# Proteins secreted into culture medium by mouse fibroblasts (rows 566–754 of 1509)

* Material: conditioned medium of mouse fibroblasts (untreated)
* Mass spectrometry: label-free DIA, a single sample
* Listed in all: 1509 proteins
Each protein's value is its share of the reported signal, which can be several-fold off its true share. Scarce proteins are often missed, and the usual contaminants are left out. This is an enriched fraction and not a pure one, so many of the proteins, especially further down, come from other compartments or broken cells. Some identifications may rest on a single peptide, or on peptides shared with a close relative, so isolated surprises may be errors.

566. Sarnp – SAP domain-containing ribonucleoprotein  0.021%, known location: nucleus
567. Me1 – NADP-dependent malic enzyme  0.021%, known location: cytoplasm
568. Dync1li2 – Cytoplasmic dynein 1 light intermediate chain 2  0.021%, known location: cytoplasm and cytoskeleton
569. Blvrb – Flavin reductase (NADPH)  0.021%, known location: cytoplasm
570. Gdf6 – Growth/differentiation factor 6  0.021%, known location: secreted
571. Macroh2a1 – Core histone macro-H2A.1  0.021%, known location: nucleus and chromosome
572. Ppp1r12a – Protein phosphatase 1 regulatory subunit 12A  0.021%, known location: cytoplasm and cytoskeleton
573. Fau – Ubiquitin-like FUBI-ribosomal protein eS30 fusion protein  0.021%, known location: nucleus and cytoplasm
574. Rrbp1 – Ribosome-binding protein 1  0.021%, known location: endoplasmic reticulum
575. Thbs2 – Thrombospondin-2  0.021%
576. Coro1b – Coronin-1B  0.021%, known location: cytoplasm and cytoskeleton
577. Cfh – Complement factor H  0.021%, known location: secreted
578. Copb1 – Coatomer subunit beta  0.021%, known location: cytoplasm and Golgi
579. Gna12 – Guanine nucleotide-binding protein subunit alpha-12  0.021%, known location: cell membrane and lateral cell membrane
580. Selenbp1 – Methanethiol oxidase  0.021%, known location: nucleus and cytoplasm
581. Uqcrc2 – Cytochrome b-c1 complex subunit 2, mitochondrial  0.021%, known location: mitochondrion
582. Loxl2 – Lysyl oxidase homolog 2  0.021%, known location: secreted and extracellular space
583. Ywhae – 14-3-3 protein epsilon  0.021%, known location: nucleus and cytoplasm
584. Psmc3 – 26S proteasome regulatory subunit 6A  0.021%, known location: cytoplasm and nucleus
585. Sdf4 – 45 kDa calcium-binding protein  0.02%, known location: Golgi
586. Scpep1 – Retinoid-inducible serine carboxypeptidase  0.02%, known location: secreted
587. Acly – ATP-citrate synthase  0.02%, known location: cytoplasm and cytosol
588. Wbp2 – WW domain-binding protein 2  0.02%, known location: cytoplasm and nucleus
589. Ldhb – L-lactate dehydrogenase B chain  0.02%, known location: cytoplasm and mitochondrion
590. Bin1 – Myc box-dependent-interacting protein 1  0.02%, known location: nucleus and cytoplasm
591. Pde6d – Retinal rod rhodopsin-sensitive cGMP 3',5'-cyclic phosphodiesterase subunit delta  0.02%, known location: cytoplasm and cytosol
592. Serbp1 – SERPINE1 mRNA-binding protein 1  0.02%, known location: cytoplasm and nucleus
593. Ppa1 – Inorganic pyrophosphatase  0.02%, known location: cytoplasm
594. Fhl3 – Four and a half LIM domains protein 3  0.02%, known location: nucleus and cytoplasm
595. Cope – Coatomer subunit epsilon  0.02%, known location: cytoplasm and Golgi
596. Ywhaq – 14-3-3 protein theta  0.02%, known location: cytoplasm
597. Pdgfrb – Platelet-derived growth factor receptor beta  0.02%, known location: cell membrane and cytoplasmic vesicle
598. Bdh2 – Dehydrogenase/reductase SDR family member 6  0.02%, known location: cytoplasm
599. Atp1a1 – Sodium/potassium-transporting ATPase subunit alpha-1  0.019%, known location: cell membrane and basolateral cell membrane
600. Dnajb11 – DnaJ homolog subfamily B member 11  0.019%, known location: endoplasmic reticulum
601. Srsf2 – Serine/arginine-rich splicing factor 2  0.019%, known location: nucleus and nucleoplasm
602. Tubb2a – Tubulin beta-2A chain  0.019%, known location: cytoplasm and cytoskeleton
603. Khdrbs1 – KH domain-containing, RNA-binding, signal transduction-associated protein 1  0.019%, known location: nucleus and cytoplasm
604. Rpl36 – Large ribosomal subunit protein eL36  0.019%, known location: cytoplasm and cytosol
605. Pgls – 6-phosphogluconolactonase  0.019%, known location: cytoplasm
606. Cbx3 – Chromobox protein homolog 3  0.019%, known location: nucleus
607. Rpl32 – Large ribosomal subunit protein eL32  0.019%, known location: cytoplasm
608. Palld – Palladin  0.019%, known location: cytoplasm and cytoskeleton
609. H2-Q10 – H-2 class I histocompatibility antigen, Q10 alpha chain  0.019%, known location: membrane
610. Ddx39a – ATP-dependent RNA helicase DDX39A  0.019%, known location: nucleus and cytoplasm
611. Psmb2 – Proteasome subunit beta type-2  0.019%, known location: cytoplasm and nucleus
612. H1-5 – Histone H1.5  0.019%, known location: nucleus and chromosome
613. Adss2 – Adenylosuccinate synthetase isozyme 2  0.019%, known location: cytoplasm and mitochondrion
614. Pin1 – Peptidyl-prolyl cis-trans isomerase NIMA-interacting 1  0.019%, known location: nucleus and cytoplasm
615. Psma2 – Proteasome subunit alpha type-2  0.019%, known location: cytoplasm and nucleus
616. Igf2r – Cation-independent mannose-6-phosphate receptor  0.019%, known location: Golgi and endosome membrane
617. Inhba – Inhibin beta A chain  0.019%, known location: secreted
618. Carhsp1 – Calcium-regulated heat stable protein 1  0.019%, known location: cytoplasm and p-body
619. Bola1 – BolA-like protein 1  0.019%, known location: mitochondrion
620. Col15a1 – Collagen alpha-1(XV) chain  0.019%, known location: secreted and extracellular space
621. Ubap2l – Ubiquitin-associated protein 2-like  0.019%, known location: nucleus and chromosome
622. Tcn2 – Transcobalamin-2  0.019%, known location: secreted
623. Eno2 – Gamma-enolase  0.019%, known location: cytoplasm and cell membrane
624. Twf2 – Twinfilin-2  0.018%, known location: cytoplasm and cytoskeleton
625. Syncrip – Heterogeneous nuclear ribonucleoprotein Q  0.018%, known location: nucleus and nucleoplasm
626. Ppp3ca – Protein phosphatase 3 catalytic subunit alpha  0.018%, known location: cytoplasm and cell membrane
627. Eif6 – Eukaryotic translation initiation factor 6  0.018%, known location: cytoplasm and nucleus
628. Jpt2 – Jupiter microtubule associated homolog 2  0.018%, known location: cytoplasm and nucleus
629. Ero1a – ERO1-like protein alpha  0.018%, known location: endoplasmic reticulum and Golgi
630. Qsox1 – Sulfhydryl oxidase 1  0.018%, known location: Golgi and secreted
631. Gaa – Lysosomal alpha-glucosidase  0.018%, known location: lysosome
632. Ruvbl2 – RuvB-like 2  0.018%, known location: nucleus and nucleoplasm
633. Adamts5 – A disintegrin and metalloproteinase with thrombospondin motifs 5  0.018%, known location: secreted and extracellular space
634. Alcam – CD166 antigen  0.018%, known location: cell membrane and cell projection
635. Septin11 – Septin-11  0.018%, known location: cytoplasm and cytoskeleton
636. Comt – Catechol O-methyltransferase  0.018%, known location: cytoplasm and cell membrane
637. Akap12 – A-kinase anchor protein 12  0.018%, known location: cytoplasm and cytoskeleton
638. Map4 – Microtubule-associated protein 4  0.018%, known location: cytoplasm and cytoskeleton
639. Sumo2 – Small ubiquitin-related modifier 2  0.018%, known location: nucleus and pml body
640. Oaf – Out at first protein homolog  0.018%
641. Mat2b – Methionine adenosyltransferase 2 subunit beta  0.018%
642. Itgb1 – Integrin beta-1  0.018%, known location: cell membrane and cell projection
643. Cct5 – T-complex protein 1 subunit epsilon  0.018%, known location: cytoplasm and cytoskeleton
644. Mapk1 – Mitogen-activated protein kinase 1  0.018%, known location: cytoplasm and cytoskeleton
645. Akr1b1 – Aldo-keto reductase family 1 member B1  0.018%, known location: cytoplasm
646. Glo1 – Lactoylglutathione lyase  0.018%
647. Hnrnpu – Heterogeneous nuclear ribonucleoprotein U  0.018%, known location: nucleus and chromosome
648. Lum – Lumican  0.018%, known location: secreted and extracellular space
649. Aco1 – Cytoplasmic aconitate hydratase  0.018%, known location: cytoplasm and cytosol
650. Cdh11 – Cadherin-11  0.017%, known location: cell membrane
651. Galns – N-acetylgalactosamine-6-sulfatase  0.017%, known location: lysosome
652. Naglu – Alpha-N-acetylglucosaminidase  0.017%
653. Septin9 – Septin-9  0.017%, known location: cytoplasm and cytoskeleton
654. Tpd52 – Tumor protein D52  0.017%
655. Trap1 – Heat shock protein 75 kDa, mitochondrial  0.017%, known location: mitochondrion
656. Septin7 – Septin-7  0.017%, known location: cytoplasm and chromosome
657. Lamb2 – Laminin subunit beta-2  0.017%, known location: secreted and extracellular space
658. Aldh9a1 – 4-trimethylaminobutyraldehyde dehydrogenase  0.017%, known location: cytoplasm and cytosol
659. Elavl1 – ELAV-like protein 1  0.017%, known location: cytoplasm and nucleus
660. Rac1 – Ras-related C3 botulinum toxin substrate 1  0.017%, known location: cell membrane and melanosome
661. Gpc1 – Glypican-1  0.017%, known location: cell membrane and endosome
662. Uggt1 – UDP-glucose:glycoprotein glucosyltransferase 1  0.017%, known location: endoplasmic reticulum
663. Lmnb1 – Lamin-B1  0.017%, known location: nucleus
664. Gask1b – Golgi-associated kinase 1B  0.017%, known location: Golgi
665. Rpl23 – Large ribosomal subunit protein uL14  0.017%, known location: cytoplasm
666. Ptpa – Serine/threonine-protein phosphatase 2A activator  0.017%, known location: cytoplasm and nucleus
667. Hebp1 – Heme-binding protein 1  0.017%, known location: cytoplasm
668. Ddah2 – Putative hydrolase DDAH2  0.017%, known location: cytoplasm and mitochondrion
669. Ywhah – 14-3-3 protein eta  0.017%, known location: cytoplasm
670. Naxe – NAD(P)H-hydrate epimerase  0.017%, known location: mitochondrion and secreted
671. Dbnl – Drebrin-like protein  0.017%, known location: cytoplasm and cytoskeleton
672. Ap2a2 – AP-2 complex subunit alpha-2  0.017%, known location: cell membrane and membrane
673. Copa – Coatomer subunit alpha  0.017%, known location: cytoplasm and Golgi
674. Necap2 – Adaptin ear-binding coat-associated protein 2  0.017%, known location: cytoplasmic vesicle and clathrin-coated vesicle membrane
675. Sdc4 – Syndecan-4  0.016%, known location: membrane and secreted
676. Tcp1 – T-complex protein 1 subunit alpha  0.016%, known location: cytoplasm and cytosol
677. Hnrnpm – Heterogeneous nuclear ribonucleoprotein M  0.016%, known location: nucleus
678. Cct2 – T-complex protein 1 subunit beta  0.016%, known location: cytoplasm
679. Rps20 – Small ribosomal subunit protein uS10  0.016%, known location: cytoplasm
680. Tra2b – Transformer-2 protein homolog beta  0.016%, known location: nucleus
681. Tpm4 – Tropomyosin alpha-4 chain  0.016%, known location: cytoplasm and cytoskeleton
682. Emilin1 – EMILIN-1  0.016%, known location: secreted and extracellular space
683. Ube2m – NEDD8-conjugating enzyme Ubc12  0.016%
684. Prps1 – Ribose-phosphate pyrophosphokinase 1  0.016%
685. Prpf19 – Pre-mRNA-processing factor 19  0.016%, known location: nucleus and nucleoplasm
686. Tfg – TFG protein  0.016%
687. Atp6v1f – V-type proton ATPase subunit F  0.016%, known location: cytoplasmic vesicle and secretory vesicle
688. Ptbp1 – Polypyrimidine tract-binding protein 1  0.016%, known location: nucleus
689. Prep – Prolyl endopeptidase  0.016%, known location: cytoplasm
690. Grb2 – Growth factor receptor-bound protein 2  0.016%, known location: nucleus and cytoplasm
691. Itm2b – Integral membrane protein 2B  0.016%, known location: Golgi and cell membrane
692. Icam1 – Intercellular adhesion molecule 1  0.016%, known location: membrane
693. Npepps – Puromycin-sensitive aminopeptidase  0.016%, known location: cytoplasm and cytosol
694. Gpc3 – Glypican-3  0.016%, known location: cell membrane
695. Fasn – Fatty acid synthase  0.016%, known location: cytoplasm and melanosome
696. Hcfc1 – Host cell factor 1  0.016%, known location: nucleus and cytoplasm
697. Pld4 – 5'-3' exonuclease PLD4  0.016%, known location: endoplasmic reticulum and Golgi
698. Adamts2 – A disintegrin and metalloproteinase with thrombospondin motifs 2  0.016%, known location: secreted and extracellular space
699. Prdx3 – Thioredoxin-dependent peroxide reductase, mitochondrial  0.016%, known location: mitochondrion and cytoplasm
700. Caprin1 – Caprin-1  0.016%, known location: cytoplasm and cytoplasmic ribonucleoprotein granule
701. Mcfd2 – Multiple coagulation factor deficiency protein 2 homolog  0.016%, known location: endoplasmic reticulum and Golgi
702. Eloc – Elongin-C  0.015%, known location: nucleus
703. Gnai2 – Guanine nucleotide-binding protein G(i) subunit alpha-2  0.015%, known location: cytoplasm and cytoskeleton
704. Septin8 – Septin-8  0.015%, known location: cytoplasm and cytoskeleton
705. Rpl31 – Large ribosomal subunit protein eL31  0.015%, known location: cytoplasm
706. Niban1 – Protein Niban 1  0.015%, known location: cytoplasm and membrane
707. Hnrnpf – Heterogeneous nuclear ribonucleoprotein F  0.015%, known location: nucleus and nucleoplasm
708. Tubb6 – Tubulin beta-6 chain  0.015%, known location: cytoplasm and cytoskeleton
709. C1s2 – Complement C1s-1 subcomponent  0.015%, known location: secreted and cell surface
710. Gas6 – Growth arrest-specific protein 6  0.015%, known location: secreted
711. Psmb4 – Proteasome subunit beta type-4  0.015%, known location: cytoplasm and nucleus
712. Epdr1 – Mammalian ependymin-related protein 1  0.015%, known location: lysosome and secreted
713. Rbms1 – RNA-binding motif, single-stranded-interacting protein 1  0.015%, known location: nucleus
714. Prnp – Major prion protein  0.015%, known location: cell membrane and Golgi
715. Clic4 – Chloride intracellular channel protein 4  0.015%, known location: cytoplasm and cytoskeleton
716. Mthfd1 – C-1-tetrahydrofolate synthase, cytoplasmic  0.015%, known location: cytoplasm
717. Hadhb – Trifunctional enzyme subunit beta, mitochondrial  0.015%, known location: mitochondrion and endoplasmic reticulum
718. Gnptg – N-acetylglucosamine-1-phosphotransferase subunit gamma  0.015%, known location: secreted and Golgi
719. Cs – Citrate synthase, mitochondrial  0.015%, known location: mitochondrion
720. Arhgdib – Rho GDP-dissociation inhibitor 2  0.015%, known location: cytoplasm and cytosol
721. Nedd4 – E3 ubiquitin-protein ligase NEDD4  0.015%, known location: cytoplasm and nucleus
722. Alyref – THO complex subunit 4  0.015%, known location: nucleus and cytoplasm
723. Atp6v1e1 – V-type proton ATPase subunit E 1  0.015%, known location: apical cell membrane and cytoplasmic vesicle
724. Ext2 – Exostosin-2  0.015%, known location: Golgi and endoplasmic reticulum
725. Csrp2 – Cysteine and glycine-rich protein 2  0.015%, known location: nucleus
726. Lman1 – Protein ERGIC-53  0.015%, known location: endoplasmic reticulum and Golgi
727. Psmd5 – 26S proteasome non-ATPase regulatory subunit 5  0.015%
728. Cast – Calpastatin  0.015%
729. Stx12 – Syntaxin-12  0.015%, known location: endosome membrane and Golgi
730. Spon2 – Spondin-2  0.015%, known location: secreted and extracellular space
731. Scp2 – Sterol carrier protein 2  0.015%, known location: cytoplasm and peroxisome
732. Adam10 – Disintegrin and metalloproteinase domain-containing protein 10  0.014%, known location: cell membrane and Golgi
733. Pdgfd – Platelet-derived growth factor D  0.014%, known location: secreted
734. Fhl1 – Four and a half LIM domains protein 1  0.014%, known location: cytoplasm and nucleus
735. Plbd2 – Putative phospholipase B-like 2  0.014%, known location: lysosome
736. Psma3 – Proteasome subunit alpha type-3  0.014%, known location: cytoplasm and nucleus
737. Pak2 – Serine/threonine-protein kinase PAK 2  0.014%, known location: cytoplasm and nucleus
738. Glrx3 – Glutaredoxin-3  0.014%, known location: cytoplasm and cytosol
739. Vdac1 – Non-selective voltage-gated ion channel VDAC1  0.014%, known location: mitochondrion and cell membrane
740. Rpl13a – Large ribosomal subunit protein uL13  0.014%, known location: cytoplasm
741. Thop1 – Thimet oligopeptidase  0.014%, known location: cytoplasm
742. Arpc1b – Actin-related protein 2/3 complex subunit 1B  0.014%, known location: cytoplasm and cytoskeleton
743. Sri – Sorcin  0.014%, known location: cytoplasm and sarcoplasmic reticulum membrane
744. H2az1 – Histone H2A.Z  0.014%, known location: nucleus and chromosome
745. Ugp2 – UTP--glucose-1-phosphate uridylyltransferase  0.014%, known location: cytoplasm
746. Cirbp – Cold-inducible RNA-binding protein  0.014%, known location: nucleus and nucleoplasm
747. Rps10 – Small ribosomal subunit protein eS10  0.014%, known location: cytoplasm and nucleus
748. Cand1 – Cullin-associated NEDD8-dissociated protein 1  0.014%, known location: cytoplasm and nucleus
749. Snrpd3 – Small nuclear ribonucleoprotein Sm D3  0.014%, known location: cytoplasm and cytosol
750. S100a10 – Protein S100-A10  0.014%
751. Galm – Galactose mutarotase  0.014%, known location: cytoplasm
752. Acat1 – Acetyl-CoA acetyltransferase, mitochondrial  0.014%, known location: mitochondrion
753. Ap2b1 – AP-2 complex subunit beta  0.014%, known location: cell membrane and membrane
754. Ahcy – Adenosylhomocysteinase  0.014%, known location: cytoplasm and melanosome